# Putative sulfotransferase (V5H088), Ixodes ricinus

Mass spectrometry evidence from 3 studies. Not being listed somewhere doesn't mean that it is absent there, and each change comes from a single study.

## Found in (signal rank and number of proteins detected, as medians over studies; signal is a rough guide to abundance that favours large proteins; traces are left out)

* midgut [no. 250 of 820 (3 studies, 120 to 440)]

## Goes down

* midgut of Ixodes ricinus nymphs | two days of feeding vs unfed | 2.6× (n=3)
* midgut of Ixodes ricinus nymphs | fully fed vs unfed | 2× (n=3)
* midgut of adult female Ixodes ricinus ticks | 1 day of feeding vs unfed | 2.7× (n=3)
* midgut of adult female Ixodes ricinus ticks | 3 days of feeding vs unfed | 12× (n=3)
* midgut of adult female Ixodes ricinus ticks | 5 days of feeding vs unfed | 21× (n=3)
* midgut of adult female Ixodes ricinus ticks | 11 days after detachment vs unfed | quantified only in Unfed (n=3)